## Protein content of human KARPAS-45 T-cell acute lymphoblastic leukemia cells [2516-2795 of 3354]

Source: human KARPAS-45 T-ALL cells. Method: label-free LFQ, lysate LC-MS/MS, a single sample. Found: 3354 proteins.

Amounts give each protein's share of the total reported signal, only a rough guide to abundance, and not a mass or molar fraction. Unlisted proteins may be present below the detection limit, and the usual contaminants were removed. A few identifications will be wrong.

| rank | gene name | protein name | share (ppm) |
| --- | --- | --- | --- |
| 2516 | TEX10 | Testis-expressed protein 10 | 15 |
| 2517 | MCFD2 | Multiple coagulation factor deficiency protein 2 | 15 |
| 2518 | VAC14 | Protein VAC14 homolog | 15 |
| 2519 | SUMF2 | Inactive C-alpha-formylglycine-generating enzyme 2 | 15 |
| 2520 | MRPL38 | Large ribosomal subunit protein mL38 | 15 |
| 2521 | GRN | Progranulin | 15 |
| 2522 | PPWD1 | Peptidylprolyl isomerase domain and WD repeat-containing protein 1 | 15 |
| 2523 | ERCC6L | DNA excision repair protein ERCC-6-like | 15 |
| 2524 | GCLC | Glutamate--cysteine ligase catalytic subunit | 15 |
| 2525 | NCAPH2 | Condensin-2 complex subunit H2 | 15 |
| 2526 | ZNF512 | Zinc finger protein 512 | 15 |
| 2527 | CEP170/CEP170P1 | Centrosomal protein of 170 kDa | 15 |
| 2528 | ERLIN2 | Erlin-2 | 15 |
| 2529 | CASP8 | Caspase-8 | 15 |
| 2530 | COG4 | Conserved oligomeric Golgi complex subunit 4 | 15 |
| 2531 | NUCB1 | Nucleobindin-1 | 15 |
| 2532 | NGLY1 | Peptide-N(4)-(N-acetyl-beta-glucosaminyl)asparagine amidase | 15 |
| 2533 | STRN3 | Striatin-3 | 15 |
| 2534 | NAA25 | N-alpha-acetyltransferase 25, NatB auxiliary subunit | 15 |
| 2535 | RP2 | Protein XRP2 | 15 |
| 2536 | SPTLC1 | Serine palmitoyltransferase 1 | 15 |
| 2537 | FRYL | Protein furry homolog-like | 15 |
| 2538 | CDC45 | Cell division control protein 45 homolog | 15 |
| 2539 | RBM7 | RNA-binding protein 7 | 15 |
| 2540 | NKRF | NF-kappa-B-repressing factor | 15 |
| 2541 | RRP7A/RRP7BP | Ribosomal RNA-processing protein 7 homolog A | 15 |
| 2542 | BCKDHB | 2-oxoisovalerate dehydrogenase subunit beta, mitochondrial | 15 |
| 2543 | SHCBP1 | SHC SH2 domain-binding protein 1 | 15 |
| 2544 | WAC | WW domain-containing adapter protein with coiled-coil | 15 |
| 2545 | ASCC3 | Activating signal cointegrator 1 complex subunit 3 | 14 |
| 2546 | APOO | MICOS complex subunit MIC26 | 14 |
| 2547 | ATXN2 | Ataxin-2 | 14 |
| 2548 | CACTIN | Splicing factor Cactin | 14 |
| 2549 | LIPA | Lysosomal acid lipase/cholesteryl ester hydrolase | 14 |
| 2550 | METTL16 | RNA N(6)-adenosine-methyltransferase METTL16 | 14 |
| 2551 | CHD3 | Chromodomain-helicase-DNA-binding protein 3 | 14 |
| 2552 | NDUFB6 | NADH dehydrogenase [ubiquinone] 1 beta subcomplex subunit 6 | 14 |
| 2553 | DOHH | Deoxyhypusine hydroxylase | 14 |
| 2554 | HDAC3 | Histone deacetylase 3 | 14 |
| 2555 | ZFPL1 | Zinc finger protein-like 1 | 14 |
| 2556 | FIS1 | Mitochondrial fission 1 protein | 14 |
| 2557 | CETN2/CETN1 | Centrin-2 | 14 |
| 2558 | TMED8 | Protein TMED8 | 14 |
| 2559 | PUS7 | Pseudouridylate synthase 7 homolog | 14 |
| 2560 | TRMT61A | tRNA (adenine(58)-N(1))-methyltransferase catalytic subunit TRMT61A | 14 |
| 2561 | VCPIP1 | Deubiquitinating protein VCPIP1 | 14 |
| 2562 | NME7 | Nucleoside diphosphate kinase homolog 7 | 14 |
| 2563 | KNL1 | Outer kinetochore KNL1 complex subunit KNL1 | 14 |
| 2564 | IVNS1ABP | Influenza virus NS1A-binding protein | 14 |
| 2565 | LARP4B | La-related protein 4B | 14 |
| 2566 | XRCC4 | DNA repair protein XRCC4 | 14 |
| 2567 | MRPL47 | Large ribosomal subunit protein uL29m | 14 |
| 2568 | CASTOR2 | Cytosolic arginine sensor for mTORC1 subunit 2 | 14 |
| 2569 | RABGAP1/RABGAP1L | Rab GTPase-activating protein 1 | 14 |
| 2570 | TBL2 | Transducin beta-like protein 2 | 14 |
| 2571 | SCML2 | Sex comb on midleg-like protein 2 | 14 |
| 2572 | MTF2 | Metal-response element-binding transcription factor 2 | 14 |
| 2573 | STXBP3 | Syntaxin-binding protein 3 | 14 |
| 2574 | CRYZ | Quinone oxidoreductase | 14 |
| 2575 | PHF10 | PHD finger protein 10 | 14 |
| 2576 | LHPP | Phospholysine phosphohistidine inorganic pyrophosphate phosphatase | 14 |
| 2577 | P3H1 | Prolyl 3-hydroxylase 1 | 14 |
| 2578 | MEAF6 | Chromatin modification-related protein MEAF6 | 14 |
| 2579 | NDUFA7 | NADH dehydrogenase [ubiquinone] 1 alpha subcomplex subunit 7 | 14 |
| 2580 | PBX2/PBX1/PBX3/… | Pre-B-cell leukemia transcription factor 2 | 14 |
| 2581 | SNIP1 | Smad nuclear-interacting protein 1 | 14 |
| 2582 | FAM162A | Protein FAM162A | 14 |
| 2583 | EARS2 | Nondiscriminating glutamyl-tRNA synthetase EARS2, mitochondrial | 14 |
| 2584 | POLA2 | DNA polymerase alpha subunit B | 14 |
| 2585 | GPD1L | Glycerol-3-phosphate dehydrogenase 1-like protein | 14 |
| 2586 | NOTCH3 | Neurogenic locus notch homolog protein 3 | 14 |
| 2587 | MAFK/MAFG | Transcription factor MafK | 14 |
| 2588 | SMYD5 | Protein-lysine N-trimethyltransferase SMYD5 | 14 |
| 2589 | ARL6IP5 | PRA1 family protein 3 | 14 |
| 2590 | IPO8 | Importin-8 | 14 |
| 2591 | ATP6V1H | V-type proton ATPase subunit H | 14 |
| 2592 | GIT2 | ARF GTPase-activating protein GIT2 | 14 |
| 2593 | PRKAB1 | 5'-AMP-activated protein kinase subunit beta-1 | 14 |
| 2594 | SRA1 | Steroid receptor RNA activator 1 | 14 |
| 2595 | ZC3HC1 | Zinc finger C3HC-type protein 1 | 14 |
| 2596 | TAF4/TAF4B | Transcription initiation factor TFIID subunit 4 | 14 |
| 2597 | RPAIN | RPA-interacting protein | 14 |
| 2598 | ATRX | Transcriptional regulator ATRX | 14 |
| 2599 | TPP1 | Tripeptidyl-peptidase 1 | 14 |
| 2600 | CTNNA1/CTNNA2/CTNNA3 | Catenin alpha-1 | 14 |
| 2601 | NACC1 | Nucleus accumbens-associated protein 1 | 14 |
| 2602 | BUD13 | BUD13 homolog | 14 |
| 2603 | PPP1R2/PPP1R2B | Protein phosphatase inhibitor 2 | 14 |
| 2604 | ARMC1 | Armadillo repeat-containing protein 1 | 14 |
| 2605 | COG7 | Conserved oligomeric Golgi complex subunit 7 | 14 |
| 2606 | UBE2Z | Ubiquitin-conjugating enzyme E2 Z | 14 |
| 2607 | DRG2 | Developmentally-regulated GTP-binding protein 2 | 14 |
| 2608 | GSTM2/GSTM4 | Glutathione S-transferase Mu 2 | 14 |
| 2609 | RABGGTA | Geranylgeranyl transferase type-2 subunit alpha | 14 |
| 2610 | SELENOF | Selenoprotein F | 14 |
| 2611 | PLK1 | Serine/threonine-protein kinase PLK1 | 14 |
| 2612 | TFIP11 | Tuftelin-interacting protein 11 | 14 |
| 2613 | BRD1 | Bromodomain-containing protein 1 | 14 |
| 2614 | TKFC | Triokinase/FMN cyclase | 14 |
| 2615 | MED25 | Mediator of RNA polymerase II transcription subunit 25 | 14 |
| 2616 | LARS2 | Leucine--tRNA ligase, mitochondrial | 14 |
| 2617 | CIP2A | Protein CIP2A | 14 |
| 2618 | YTHDF1 | YTH domain-containing family protein 1 | 14 |
| 2619 | PPP2R5C | Serine/threonine-protein phosphatase 2A 56 kDa regulatory subunit gamma isoform | 13 |
| 2620 | NCAPG2 | Condensin-2 complex subunit G2 | 13 |
| 2621 | ZGPAT | Zinc finger CCCH-type with G patch domain-containing protein | 13 |
| 2622 | CUX1 | Homeobox protein cut-like 1 | 13 |
| 2623 | SHC1/SHC2 | SHC-transforming protein 1 | 13 |
| 2624 | PLD3 | 5'-3' exonuclease PLD3 | 13 |
| 2625 | LPCAT1 | Lysophosphatidylcholine acyltransferase 1 | 13 |
| 2626 | CDK9 | Cyclin-dependent kinase 9 | 13 |
| 2627 | FANCD2 | Fanconi anemia group D2 protein | 13 |
| 2628 | GTF3C2 | General transcription factor 3C polypeptide 2 | 13 |
| 2629 | IREB2 | Iron-responsive element-binding protein 2 | 13 |
| 2630 | HIP1R | Huntingtin-interacting protein 1-related protein | 13 |
| 2631 | INTS14 | Integrator complex subunit 14 | 13 |
| 2632 | CCDC97 | Coiled-coil domain-containing protein 97 | 13 |
| 2633 | UAP1 | UDP-N-acetylhexosamine pyrophosphorylase | 13 |
| 2634 | MED23 | Mediator of RNA polymerase II transcription subunit 23 | 13 |
| 2635 | MEN1 | Menin | 13 |
| 2636 | GPATCH8/ZNF804A/ZNF804B | G patch domain-containing protein 8 | 13 |
| 2637 | MRPL54 | Large ribosomal subunit protein mL54 | 13 |
| 2638 | GINS1 | DNA replication complex GINS protein PSF1 | 13 |
| 2639 | NPC2 | NPC intracellular cholesterol transporter 2 | 13 |
| 2640 | RRP12 | RRP12-like protein | 13 |
| 2641 | IKBKB | Inhibitor of nuclear factor kappa-B kinase subunit beta | 13 |
| 2642 | DPP9 | Dipeptidyl peptidase 9 | 13 |
| 2643 | PARVG | Gamma-parvin | 13 |
| 2644 | HBEGF | Proheparin-binding EGF-like growth factor | 13 |
| 2645 | OSBPL9 | Oxysterol-binding protein-related protein 9 | 13 |
| 2646 | AP2S1 | AP-2 complex subunit sigma | 13 |
| 2647 | NDUFB11 | NADH dehydrogenase [ubiquinone] 1 beta subcomplex subunit 11, mitochondrial | 13 |
| 2648 | SPAG7 | Sperm-associated antigen 7 | 13 |
| 2649 | ARRB2 | Beta-arrestin-2 | 13 |
| 2650 | SLC4A4 | Electrogenic sodium bicarbonate cotransporter 1 | 13 |
| 2651 | NFKBIB | NF-kappa-B inhibitor beta | 13 |
| 2652 | HTT | Huntingtin | 13 |
| 2653 | STAM | Signal transducing adapter molecule 1 | 13 |
| 2654 | SAP30 | Histone deacetylase complex subunit SAP30 | 13 |
| 2655 | CDCA7 | Cell division cycle-associated protein 7 | 13 |
| 2656 | TPRKB | EKC/KEOPS complex subunit TPRKB | 13 |
| 2657 | VPS11 | Vacuolar protein sorting-associated protein 11 homolog | 13 |
| 2658 | RBM33 | RNA-binding protein 33 | 13 |
| 2659 | FAHD1 | Oxaloacetate tautomerase FAHD1, mitochondrial | 13 |
| 2660 | WDR44 | WD repeat-containing protein 44 | 13 |
| 2661 | USP48 | Ubiquitin carboxyl-terminal hydrolase 48 | 13 |
| 2662 | GNL3L | Guanine nucleotide-binding protein-like 3-like protein | 13 |
| 2663 | CEBPZ | CCAAT/enhancer-binding protein zeta | 13 |
| 2664 | FTH1 | Ferritin heavy chain | 13 |
| 2665 | AHCTF1 | Protein ELYS | 13 |
| 2666 | ATXN3 | Ataxin-3 | 13 |
| 2667 | SLC35A4 | SLC35A4 upstream open reading frame protein | 13 |
| 2668 | LDLR | Low-density lipoprotein receptor | 13 |
| 2669 | MRPL18 | Large ribosomal subunit protein uL18m | 13 |
| 2670 | AFG2A | ATPase family gene 2 protein homolog A | 13 |
| 2671 | UNK | RING finger protein unkempt homolog | 13 |
| 2672 | RRP15 | RRP15-like protein | 13 |
| 2673 | PHKB | Phosphorylase b kinase regulatory subunit beta | 13 |
| 2674 | EIF1AD | Probable RNA-binding protein EIF1AD | 13 |
| 2675 | SUGP1 | SURP and G-patch domain-containing protein 1 | 13 |
| 2676 | SETD3 | Actin-histidine N-methyltransferase | 13 |
| 2677 | WDR55 | WD repeat-containing protein 55 | 13 |
| 2678 | RNF214 | RING finger protein 214 | 13 |
| 2679 | IMPDH1 | Inosine-5'-monophosphate dehydrogenase 1 | 13 |
| 2680 | MAEA | E3 ubiquitin-protein transferase MAEA | 13 |
| 2681 | PIN4 | Peptidyl-prolyl cis-trans isomerase NIMA-interacting 4 | 13 |
| 2682 | DDX27 | Probable ATP-dependent RNA helicase DDX27 | 12 |
| 2683 | SLC25A20 | Mitochondrial carnitine/acylcarnitine carrier protein | 12 |
| 2684 | IMP3 | U3 small nucleolar ribonucleoprotein protein IMP3 | 12 |
| 2685 | RPP30 | Ribonuclease P protein subunit p30 | 12 |
| 2686 | ACAP2 | Arf-GAP with coiled-coil, ANK repeat and PH domain-containing protein 2 | 12 |
| 2687 | CUL4B | Cullin-4B | 12 |
| 2688 | VPS18 | Vacuolar protein sorting-associated protein 18 homolog | 12 |
| 2689 | HINT3 | Adenosine 5'-monophosphoramidase HINT3 | 12 |
| 2690 | VWA8 | von Willebrand factor A domain-containing protein 8 | 12 |
| 2691 | RPTOR | Regulatory-associated protein of mTOR | 12 |
| 2692 | MRPL24 | Large ribosomal subunit protein uL24m | 12 |
| 2693 | TIMELESS | Protein timeless homolog | 12 |
| 2694 | MCU | Calcium uniporter protein, mitochondrial | 12 |
| 2695 | IFT25 | Intraflagellar transport protein 25 homolog | 12 |
| 2696 | EXOC2 | Exocyst complex component 2 | 12 |
| 2697 | GSE1 | Genetic suppressor element 1 | 12 |
| 2698 | CCZ1/CCZ1B | Vacuolar fusion protein CCZ1 homolog | 12 |
| 2699 | MRPL14 | Large ribosomal subunit protein uL14m | 12 |
| 2700 | ABCC1/ABCC3 | Multidrug resistance-associated protein 1 | 12 |
| 2701 | SAR1B | Small COPII coat GTPase SAR1B | 12 |
| 2702 | CCND3/CCND2/CCND1 | G1/S-specific cyclin-D3 | 12 |
| 2703 | CTDSPL2 | CTD small phosphatase-like protein 2 | 12 |
| 2704 | GOLPH3L | Golgi phosphoprotein 3-like | 12 |
| 2705 | MRPL2 | Large ribosomal subunit protein uL2m | 12 |
| 2706 | CEP41 | Centrosomal protein of 41 kDa | 12 |
| 2707 | GMNN | Geminin | 12 |
| 2708 | MLLT1 | Protein ENL | 12 |
| 2709 | BOD1L1/BOD1 | Biorientation of chromosomes in cell division protein 1-like 1 | 12 |
| 2710 | CUSTOS | Protein CUSTOS | 12 |
| 2711 | KIF23 | Kinesin-like protein KIF23 | 12 |
| 2712 | COA3 | Cytochrome c oxidase assembly factor 3 homolog, mitochondrial | 12 |
| 2713 | RING1 | E3 ubiquitin-protein ligase RING1 | 12 |
| 2714 | NDUFB1 | NADH dehydrogenase [ubiquinone] 1 beta subcomplex subunit 1 | 12 |
| 2715 | SLC1A5 | Neutral amino acid transporter B(0) | 12 |
| 2716 | SKA3 | Spindle and kinetochore-associated protein 3 | 12 |
| 2717 | SNAPIN | SNARE-associated protein Snapin | 12 |
| 2718 | ADPGK | ADP-dependent glucokinase | 12 |
| 2719 | DGUOK | Deoxyguanosine kinase, mitochondrial | 12 |
| 2720 | PICALM/SNAP91 | Phosphatidylinositol-binding clathrin assembly protein | 12 |
| 2721 | ZC3H7A | Zinc finger CCCH domain-containing protein 7A | 12 |
| 2722 | L2HGDH | L-2-hydroxyglutarate dehydrogenase, mitochondrial | 12 |
| 2723 | SFSWAP | Splicing factor, suppressor of white-apricot homolog | 12 |
| 2724 | ACSS1 | Acetyl-coenzyme A synthetase 2-like, mitochondrial | 12 |
| 2725 | PTPN2 | Tyrosine-protein phosphatase non-receptor type 2 | 12 |
| 2726 | SMARCA2 | SWI/SNF-related matrix-associated actin-dependent regulator of chromatin subfamily A member 2 | 12 |
| 2727 | DNPEP | Aspartyl aminopeptidase | 12 |
| 2728 | ZNF830 | Zinc finger protein 830 | 12 |
| 2729 | CDC123 | Translation initiation factor eIF2 assembly protein | 12 |
| 2730 | PTPN7 | Tyrosine-protein phosphatase non-receptor type 7 | 12 |
| 2731 | GRAPL/GRAP | GRB2-related adapter protein-like | 12 |
| 2732 | MDN1 | Midasin | 12 |
| 2733 | GON7 | EKC/KEOPS complex subunit GON7 | 12 |
| 2734 | ORC3 | Origin recognition complex subunit 3 | 12 |
| 2735 | HGS | Hepatocyte growth factor-regulated tyrosine kinase substrate | 12 |
| 2736 | TMEM43 | Transmembrane protein 43 | 12 |
| 2737 | TRAPPC1 | Trafficking protein particle complex subunit 1 | 12 |
| 2738 | WASHC2A/WASHC2C | WASH complex subunit 2A | 12 |
| 2739 | ATP6V0D1 | V-type proton ATPase subunit d 1 | 12 |
| 2740 | TCF3 | Transcription factor E2-alpha | 12 |
| 2741 | DDHD1 | Phospholipase DDHD1 | 12 |
| 2742 | DYNC1LI2 | Cytoplasmic dynein 1 light intermediate chain 2 | 12 |
| 2743 | APIP | Methylthioribulose-1-phosphate dehydratase | 12 |
| 2744 | DGKZ/DGKI | Diacylglycerol kinase zeta | 12 |
| 2745 | YME1L1 | ATP-dependent zinc metalloprotease YME1L1 | 12 |
| 2746 | MED6 | Mediator of RNA polymerase II transcription subunit 6 | 12 |
| 2747 | GOLGB1 | Golgin subfamily B member 1 | 12 |
| 2748 | CASP6 | Caspase-6 | 11 |
| 2749 | CUTC | Copper homeostasis protein cutC homolog | 11 |
| 2750 | TSEN15 | tRNA-splicing endonuclease subunit Sen15 | 11 |
| 2751 | PRKCQ | Protein kinase C theta type | 11 |
| 2752 | TRAM1 | Translocating chain-associated membrane protein 1 | 11 |
| 2753 | JADE3 | Protein Jade-3 | 11 |
| 2754 | SBNO1/SBNO2 | Protein strawberry notch homolog 1 | 11 |
| 2755 | MED14 | Mediator of RNA polymerase II transcription subunit 14 | 11 |
| 2756 | URI1 | Unconventional prefoldin RPB5 interactor 1 | 11 |
| 2757 | DNAJC5 | DnaJ homolog subfamily C member 5 | 11 |
| 2758 | MAP2K4 | Dual specificity mitogen-activated protein kinase kinase 4 | 11 |
| 2759 | THAP11 | THAP domain-containing protein 11 | 11 |
| 2760 | UTP14A/UTP14C | U3 small nucleolar RNA-associated protein 14 homolog A | 11 |
| 2761 | PMVK | Phosphomevalonate kinase | 11 |
| 2762 | PLGRKT | Plasminogen receptor (KT) | 11 |
| 2763 | HK2/HK3/HKDC1 | Hexokinase-2 | 11 |
| 2764 | UBE2C | Ubiquitin-conjugating enzyme E2 C | 11 |
| 2765 | ADGRE5/ADGRE2 | Adhesion G protein-coupled receptor E5 | 11 |
| 2766 | OXSM | 3-oxoacyl-[acyl-carrier-protein] synthase, mitochondrial | 11 |
| 2767 | SLU7 | Pre-mRNA-splicing factor SLU7 | 11 |
| 2768 | GMPPB | Mannose-1-phosphate guanylyltransferase catalytic subunit beta | 11 |
| 2769 | MED4 | Mediator of RNA polymerase II transcription subunit 4 | 11 |
| 2770 | ETS1/ETS2 | Protein C-ets-1 | 11 |
| 2771 | AFG2B | ATPase family gene 2 protein homolog B | 11 |
| 2772 | MED18 | Mediator of RNA polymerase II transcription subunit 18 | 11 |
| 2773 | NFS1 | Cysteine desulfurase | 11 |
| 2774 | ARFIP1 | Arfaptin-1 | 11 |
| 2775 | PTDSS1 | Phosphatidylserine synthase 1 | 11 |
| 2776 | PTER | N-acetyltaurine hydrolase | 11 |
| 2777 | CDC23 | Cell division cycle protein 23 homolog | 11 |
| 2778 | CNOT10 | CCR4-NOT transcription complex subunit 10 | 11 |
| 2779 | COX11 | Cytochrome c oxidase assembly protein COX11, mitochondrial | 11 |
| 2780 | ATP6V0A2 | V-type proton ATPase 116 kDa subunit a 2 | 11 |
| 2781 | UTP15 | U3 small nucleolar RNA-associated protein 15 homolog | 11 |
| 2782 | COMMD2 | COMM domain-containing protein 2 | 11 |
| 2783 | KLC4 | Kinesin light chain 4 | 11 |
| 2784 | YIPF3 | Protein YIPF3 | 11 |
| 2785 | PPAN | Suppressor of SWI4 1 homolog | 11 |
| 2786 | ORC4 | Origin recognition complex subunit 4 | 11 |
| 2787 | EEA1 | Early endosome antigen 1 | 11 |
| 2788 | VAMP7 | Vesicle-associated membrane protein 7 | 11 |
| 2789 | GTF2A1 | Transcription initiation factor IIA subunit 1 | 11 |
| 2790 | C4A/C4B | Complement C4-A | 11 |
| 2791 | MRPL16 | Large ribosomal subunit protein uL16m | 11 |
| 2792 | NCK1 | SH2/SH3 adapter protein NCK1 | 11 |
| 2793 | NUDT16L1 | Tudor-interacting repair regulator protein | 11 |
| 2794 | CDCA7L | Cell division cycle-associated 7-like protein | 11 |
| 2795 | GTF2E1 | General transcription factor IIE subunit 1 | 11 |